## SAUSA300_2135 – Iron compound ABC transporter, permease protein in Staphylococcus aureus

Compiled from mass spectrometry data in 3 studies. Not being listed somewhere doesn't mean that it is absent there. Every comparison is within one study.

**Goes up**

* 500 µM 2,2-dipyridyl (6 h) vs untreated — Staphylococcus aureus USA300 LAC wild-type cells grown in TSB — 4.6× (n=3)
* 6 µM L15 (5 h) vs DMSO — Staphylococcus aureus USA300 Lac (JE2) cells — 2.5× (n=4)

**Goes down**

* 6 h vs 3 h of growth — cells of Staphylococcus aureus USA300 LAC grown in TSB — 1.7× (n=4)
* 16 h vs 3 h of growth — cells of Staphylococcus aureus USA300 LAC grown in TSB — 2.6× (n=4)